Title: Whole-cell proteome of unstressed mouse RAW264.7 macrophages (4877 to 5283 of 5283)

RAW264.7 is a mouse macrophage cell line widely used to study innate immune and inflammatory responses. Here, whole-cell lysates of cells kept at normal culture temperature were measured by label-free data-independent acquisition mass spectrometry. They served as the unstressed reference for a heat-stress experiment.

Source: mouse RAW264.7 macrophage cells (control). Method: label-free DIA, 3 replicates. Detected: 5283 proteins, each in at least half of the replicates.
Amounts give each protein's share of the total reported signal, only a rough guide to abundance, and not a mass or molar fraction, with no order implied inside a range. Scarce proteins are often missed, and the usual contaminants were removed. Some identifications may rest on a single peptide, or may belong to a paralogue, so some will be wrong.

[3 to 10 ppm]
* Abcg1 [Q64343]
* Abl2 [Q4JIM5]
* Acp2 [P24638]
* Actn3 [O88990]
* Actr5 [Q80US4]
* Adck5 [Q80V03]
* Adgrl4 [Q923X1]
* Adissp [Q9D1K7]
* Agpat4 [Q8K4X7]
* Alkbh1 [P0CB42]
* Ankh [Q9JHZ2]
* Ap4e1 [Q80V94]
* Ap4m1 [Q9JKC7]
* Ap4s1 [Q9WVL1]
* Ap5z1 [Q3U829]
* Apba3 [O88888]
* Aph1a [Q8BVF7]
* Arfrp1 [Q8BXL7]
* Arhgap12 [Q8C0D4]
* Arhgef9/Spata13/Arhgef4 [Q3UTH8]
* Arid3a [Q62431]
* Arid4a [F8VPQ2]
* Arih2 [Q9Z1K6]
* Arl6ip4 [Q9JM93]
* Asap1 [Q9QWY8]
* Asb6 [Q91ZU1]
* Atf2 [P16951]
* Atf7 [Q8R0S1]
* Atg12 [Q9CQY1]
* Atg4c [Q811C2]
* Atg9a [Q68FE2]
* Atp11b [Q6DFW5]
* Atpaf1 [Q811I0]
* Atr [Q9JKK8]
* Atrn [Q9WU60]
* B3galt6 [Q91Z92]
* Bag4 [Q8CI61]
* Bbc3 [Q99ML1]
* Bet1l [O35153]
* Blm [O88700]
* Bloc1s6 [Q9R0C0]
* Bnip3l [Q9Z2F7]
* Brd9 [Q3UQU0]
* Cab39l [Q9DB16]
* Cacul1 [Q8R0X2]
* Cars2 [Q8BYM8]
* Cbx8 [Q9QXV1]
* Ccl9 [P51670]
* Ccnl2 [Q9JJA7]
* Ccny [Q8BGU5]
* Cd300a [Q6SJQ0]
* Cd82 [P40237]
* Cdk13 [Q69ZA1]
* Cdk14 [O35495]
* Cdk5rap2 [Q8K389]
* Cenpx [Q8C4X1]
* Cep250 [Q60952]
* Chek1 [O35280]
* Clcnka [Q9WUB7]
* Cldn11 [Q60771]
* Clec12a [Q504P2]
* Clip2 [Q9Z0H8]
* Cpne8 [Q9DC53]
* Cradd [O88843]
* Ctnna1 [P26231]
* Dctd [Q8K2D6]
* Dctn5 [Q9QZB9]
* Ddhd2 [Q80Y98]
* Depdc7 [Q91WS7]
* Desi1 [Q9CQT7]
* Dgcr8 [Q9EQM6]
* Dhps [Q3TXU5]
* Dhx57 [Q6P5D3]
* Dhx58 [Q99J87]
* Dmac2 [Q9D7K5]
* Dnase1l1 [Q9D7J6]
* Dnlz [Q9D113]
* Dnttip1 [Q99LB0]
* Dpp8 [Q80YA7]
* Dusp22 [Q99N11]
* Ecd [Q9CS74]
* Edem3 [Q2HXL6]
* Eif2ak3 [Q9Z2B5]
* Elf2 [Q9JHC9]
* Elp5 [Q99L85]
* Entpd5 [Q9WUZ9]
* Esco2 [Q8CIB9]
* Etnk1 [Q9D4V0]
* Exog [Q8C163]
* Eya3 [P97480]
* Fam118a [Q91YN1]
* Fam185a [Q7TPD2]
* Fam76a [Q922G2]
* Fanci [Q8K368]
* Fastkd5 [Q7TMV3]
* Fez2 [Q6TYB5]
* Fig4 [Q91WF7]
* Fpgs [P48760]
* Fra10ac1 [Q8BP78]
* Fut11 [Q8BHC9]
* Gan [Q8CA72]
* Ggact [Q923B0]
* Ghdc [Q99J23]
* Gipc2 [Q9Z2H7]
* Glipr1 [Q9CWG1]
* Gon7 [P0C8B4]
* Gramd4 [Q8CB44]
* Grk6 [O70293]
* Grpel2 [O88396]
* Gtf2h1 [Q9DBA9]
* Gtpbp3 [Q923K4]
* Gtpbp6 [Q3U6U5]
* Gtpbp8 [Q9CY28]
* Haus1 [Q8BHX1]
* Haus7 [Q8BKT8]
* Hdac10 [Q6P3E7]
* Hmbox1 [Q8BJA3]
* Hmces [Q8R1M0]
* Hpgd [Q8VCC1]
* Igtp [Q9DCE9]
* Ints15 [Q8BGA7]
* Irak3 [Q8K4B2]
* Itfg1 [Q99KW9]
* Itsn1 [Q9Z0R4]
* Kiaa0319l [Q8K135]
* Kif1b [Q60575]
* Kif20a [P97329]
* Kif23 [E9Q5G3]
* Kifc3 [O35231]
* Klhdc10 [Q6PAR0]
* Klhl42 [Q8BFQ9]
* Kmt2a [P55200]
* Ldlrap1 [Q8C142]
* Leprotl1 [Q9CQ74]
* Lrrc41 [Q8K1C9]
* Lrrk2 [Q5S006]
* Lsm14b [Q8CGC4]
* Lyrm7 [Q9DA03]
* Lyst [P97412]
* Madd [Q80U28]
* Map3k7 [Q62073]
* Mapk8 [Q91Y86]
* Mcub [Q810S1]
* Mecp2 [Q9Z2D6]
* Med1 [Q925J9]
* Med11 [Q9D8C6]
* Med20 [Q9R0X0]
* Med21 [Q9CQ39]
* Med22 [Q62276]
* Med27 [Q9DB40]
* Med28 [Q920D3]
* Med7 [Q9CZB6]
* Mettl2 [Q8BMK1]
* Mgat1 [P27808]
* Milr1 [Q3TB92]
* Mknk1 [O08605]
* Mlycd [Q99J39]
* Mnd1 [Q8K396]
* Mnt [O08789]
* Mocs1 [Q5RKZ7]
* Mrpl35 [Q9CQL6]
* Mrpl51 [Q9CPY1]
* Mrpl52 [Q9D0Y8]
* Mtmr12 [Q80TA6]
* Naa16 [Q9DBB4]
* Ndst2 [P52850]
* Nek6 [Q9ES70]
* Nepro [Q8R2U2]
* Nfkbia [Q9Z1E3]
* Nfx1 [B1AY10]
* Nmnat3 [Q99JR6]
* Nopchap1 [Q9CX66]
* Nr2c2 [P49117]
* Nthl1 [O35980]
* Nudt12 [Q9DCN1]
* Nudt13 [Q8JZU0]
* Nudt4 [Q8R2U6]
* Oard1 [Q8R5F3]
* Ormdl3 [Q9CPZ6]
* Osbpl11 [Q8CI95]
* P3h1 [Q3V1T4]
* Paat [Q9D2Q3]
* Pak4 [Q8BTW9]
* Pan2 [Q8BGF7]
* Pank2 [Q7M753]
* Pank4 [Q80YV4]
* Parp10 [Q8CIE4]
* Parp12 [Q8BZ20]
* Pars2 [Q8CFI5]
* Pcf11 [G3X9Z4]
* Pcnt [P48725]
* Pde4dip [Q80YT7]
* Pdss2 [Q33DR3]
* Pex12 [Q8VC48]
* Pex16 [Q91XC9]
* Pex3 [Q9QXY9]
* Phf23 [Q8BSN5]
* Pi4k2b [Q8CBQ5]
* Pias4 [Q9JM05]
* Pid1 [Q3UBG2]
* Pigx [Q99LV7]
* Pik3ca [P42337]
* Pik3r6 [Q3U6Q4]
* Pinx1 [Q9CZX5]
* Pip5k1a [P70182]
* Pkn2 [Q8BWW9]
* Plaur [P35456]
* Plekhm1 [Q7TSI1]
* Pmf1 [Q9CPV5]
* Pnpo [Q91XF0]
* Polr3b [P59470]
* Pop4 [Q9CR08]
* Pop7 [Q9DCH2]
* Prkab1 [Q9R078]
* Prmt6 [Q6NZB1]
* Prmt7 [Q922X9]
* Prorp [Q8JZY4]
* Prpf18 [Q8BM39]
* Ptgs1 [P22437]
* Ptpn9 [O35239]
* Pusl1 [A2ADA5]
* Transmembrane protein C16orf54 homolog (Q8C708)
* Qrich1 [Q3UA37]
* R3hcc1l [Q8BJM3]
* Rab28 [Q99KL7]
* Rab2b [P59279]
* Rab3a [P63011]
* Rabep2 [Q91WG2]
* Ralgapa1 [Q6GYP7]
* Rap2c [Q8BU31]
* Rapgef2 [Q8CHG7]
* Rbl1 [Q64701]
* Rbm15b [Q6PHZ5]
* Rbm43 [Q99J64]
* Rbsn [Q80Y56]
* Rce1 [P57791]
* Rchy1 [Q9CR50]
* Retreg1 [Q8VE91]
* Rgs14 [P97492]
* Rhbdf2 [Q80WQ6]
* Rin2 [Q9D684]
* Ring1 [O35730]
* Rit1 [P70426]
* Rpp25 [Q91WE3]
* Rybp [Q8CCI5]
* Sacs [Q9JLC8]
* Sapcd2 [Q9D818]
* Scyl3 [Q9DBQ7]
* Sdhaf2 [Q8C6I2]
* Sdr39u1 [Q5M8N4]
* Sestd1 [Q80UK0]
* Sirt6 [P59941]
* Slc12a6 [Q924N4]
* Slc1a4 [O35874]
* Slc25a23 [Q6GQS1]
* Slc26a2 [Q62273]
* Slc2a3 [P32037]
* Slc35f6 [Q8VE96]
* Slc7a6 [Q8BGK6]
* Slu7 [Q8BHJ9]
* Smad4 [P97471]
* Smarcad1 [Q04692]
* Smg7 [Q5RJH6]
* Smg9 [Q9DB90]
* Smn1 [P97801]
* Smyd2 [Q8R5A0]
* Sos2 [Q02384]
* Spi1 [P17433]
* Srd5a3 [Q9WUP4]
* Stard4 [Q99JV5]
* Stk11ip [Q3TAA7]
* Suv39h2 [Q9EQQ0]
* Syne1 [Q6ZWR6]
* Synrg [Q5SV85]
* Tab2 [Q99K90]
* Taf1 [Q80UV9]
* Taf6 [Q62311]
* Taf8 [Q9EQH4]
* Tars3 [Q8BLY2]
* Tbc1d1 [Q60949]
* Tbc1d25 [A1A5B6]
* Tbc1d4 [Q8BYJ6]
* Tcp11l1 [Q8BTG3]
* Tcp11l2 [Q8K1H7]
* Tdg [P56581]
* Tep1 [P97499]
* Tgfbrap1 [Q3UR70]
* Tmed1 [Q3V009]
* Tmem147 [Q9CQG6]
* Tmem164 [Q6PHN7]
* Tmem176b [Q9R1Q6]
* Tmem9 [Q9CR23]
* Tom1l2 [Q5SRX1]
* Tor2a [Q8R1J9]
* Trappc10 [Q3TLI0]
* Trappc6b [Q9D289]
* Trmt10a [Q8C1Z8]
* Trmt11 [Q9CWH5]
* Trpc4ap [Q9JLV2]
* Tsc2 [Q61037]
* Ttc9c [Q810A3]
* Ube2s [Q921J4]
* Ubl7 [Q91W67]
* Ubn2 [Q80WC1]
* Ubp1 [Q811S7]
* Ubr3 [Q5U430]
* Urm1 [Q9D2P4]
* Usb1 [Q91W78]
* Usp34 [Q6ZQ93]
* Usp38 [Q8BW70]
* Wdr20 [Q9D5R2]
* Wdr47 [Q8CGF6]
* Xaf1 [Q5NBU8]
* Xpo6 [Q924Z6]
* Yipf6 [Q8BR70]
* Yju2 [Q9D6J3]
* Zdhhc21 [Q9D270]
* Zer1 [Q80ZJ6]
* Zfand2b [Q91X58]
* Zfp91 [Q62511]
* Zfyve26 [Q5DU37]
* Zmat2 [Q9CPW7]
* Znf592 [Q8BHZ4]
* Znf787 [Q8BIF9]
* Znf830 [Q8R1N0]
* Zswim8 [Q3UHH1]
* Zzef1 [Q5SSH7]

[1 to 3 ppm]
* Abcb11 [Q9QY30]
* Agpat3 [Q9D517]
* Agtpbp1 [Q641K1]
* Ammecr1 [Q9JHT5]
* Atg13 [Q91YI1]
* B3GNT2 [Q9Z222]
* Brms1l [Q3U1T3]
* Bst1 [Q64277]
* C2cd2l [Q80X80]
* Cdc27 [A2A6Q5]
* Cdc42ep4 [Q9JM96]
* Cgas [Q8C6L5]
* Cln8 [Q9QUK3]
* Cntrl [A2AL36]
* Crls1 [Q80ZM8]
* Ddx11 [Q6AXC6]
* Dmxl2 [Q8BPN8]
* Edem1 [Q925U4]
* Ehd2 [Q8BH64]
* Entpd6 [Q3U0P5]
* Fads2b [Q0VAX3]
* Fam118b [Q8C569]
* Fbxo5 [Q7TSG3]
* Fkbp7 [O54998]
* Flot2 [Q60634]
* Glce [Q9EPS3]
* Gpr84 [Q8CIM5]
* Gramd1b [Q80TI0]
* Gxylt1 [Q3UHH8]
* Hint2 [Q9D0S9]
* Ing1 [Q9QXV3]
* Ing2 [Q9ESK4]
* Kras [P32883]
* Leprot [O89013]
* Lin37 [Q9D8N6]
* Med18 [Q9CZ82]
* Morf4l1 [P60762]
* Mospd1 [Q8VEL0]
* Mrgbp [Q9DAT2]
* Mul1 [Q8VCM5]
* Myo19 [Q5SV80]
* Nlrp1b [Q0GKD5]
* Pagr1a [Q99L02]
* Pcdha10 [Q91Y20]
* Phykpl [Q8R1K4]
* Pigq [Q9QYT7]
* Pkn3 [Q8K045]
* Poc5 [Q9DBS8]
* Polr3e [Q9CZT4]
* Uncharacterized protein C1orf50 homolog (Q5EBG8)
* Ashwin (Q922M7)
* Rnaset2a/Rnaset2b [C0HKG5]
* Rnf14 [Q9JI90]
* Sirt1 [Q923E4]
* Slc35a2 [Q9R0M8]
* Slfn5 [Q8CBA2]
* Spn [P15702]
* St3gal5 [O88829]
* Tbc1d10a [P58802]
* Tbc1d2 [B1AVH7]
* Tlk2 [O55047]
* Tmbim6 [Q9D2C7]
* Traf3ip1 [Q149C2]
* Trim24 [Q64127]
* Trio [Q0KL02]
* Trps1 [Q925H1]
* Tsc1 [Q9EP53]
* Tubgcp6 [G5E8P0]
* Ube3b [Q9ES34]
* Ubr7 [Q8BU04]
* Usp40 [Q8BWR4]
* Wdr59 [Q8C0M0]
* Xrcc4 [Q924T3]
* Yif1a [Q91XB7]
* Zbtb11 [G5E8B9]
* Zyg11b [Q3UFS0]

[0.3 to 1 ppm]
* Cfap20 [Q8BTU1]
* Prl7c1 [Q9CRB5]
* Rgn [Q64374]
* Szt2 [A2A9C3]